**Drosophila melanogaster Dmel\CG3040, GM01152p [Q9W3T9]**

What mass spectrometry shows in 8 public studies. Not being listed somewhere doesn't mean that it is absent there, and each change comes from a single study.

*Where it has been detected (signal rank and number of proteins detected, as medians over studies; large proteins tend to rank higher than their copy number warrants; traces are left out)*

  prepupa	no. 1700 of 6900 (1 study)
  head	no. 2100 of 5300 (3 studies, 1900 to 2400)
  larva	no. 2600 of 5100 (2 studies, 2300 to 2900)
  S2R+ cells	no. 2900 of 4200 (1 study)

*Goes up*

  P. entomophila infection (16 h) vs uninfected, in dissected guts of adult male Drosophila melanogaster: 1.6× (n=5)
  P. entomophila infection (16 h) vs uninfected, in dissected guts of adult female Drosophila melanogaster: 2× (n=5)

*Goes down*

  POLγ exonuclease-deficient mtDNA mutator vs tamas wild-type control, in fat body of third instar Drosophila melanogaster larvae: 1.6× (n=4)

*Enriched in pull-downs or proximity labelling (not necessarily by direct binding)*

  meta-loop anchor L34_A39 DNA vs control DNA pull-down, in DNA pull-downs of in vitro assembled chromatin from Drosophila melanogaster embryo extract incubated with adult head nuclear extract: 2.3× (n=3)